Caenorhabditis elegans CELE_F23F1.5 (Snurportin-1)

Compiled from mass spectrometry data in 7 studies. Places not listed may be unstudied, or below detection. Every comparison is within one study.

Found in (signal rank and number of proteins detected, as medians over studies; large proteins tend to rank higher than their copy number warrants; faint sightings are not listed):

• whole organism  rank 2500 of 5300 (1 study)
• young adult  rank 2600 of 5200 (2 studies, 2500 to 2600)
• whole body  rank 3400 of 5200 (2 studies, 3400 to 3500)

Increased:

• day 6 vs day 0, wild type [insoluble protein aggregates from Caenorhabditis elegans]: 3.2× (n=3)
• day 15 vs day 1 of adulthood, wild type [whole adult C. elegans worms]: 2.2× (n=4)